## Athl1 (Acid trehalase-like protein 1) in Mus musculus

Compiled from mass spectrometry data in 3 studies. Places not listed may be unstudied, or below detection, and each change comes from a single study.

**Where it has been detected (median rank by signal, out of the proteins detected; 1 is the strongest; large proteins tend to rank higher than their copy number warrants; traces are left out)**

- cortical astrocytes — #2200 of 6500 (1 study)
- Hepa 1-6 cells — #2100 of 4500 (1 study)
- NSC-34 cells — #3200 of 6300 (1 study)
- N9 microglia — #3700 of 6300 (1 study)

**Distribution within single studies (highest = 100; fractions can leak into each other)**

- liver 100, kidney 58, brain 36

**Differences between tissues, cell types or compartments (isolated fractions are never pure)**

- kidney vs brain [Mus musculus]: 1.6x higher (n=2)
- liver vs brain [Mus musculus]: 2.8x higher (n=2)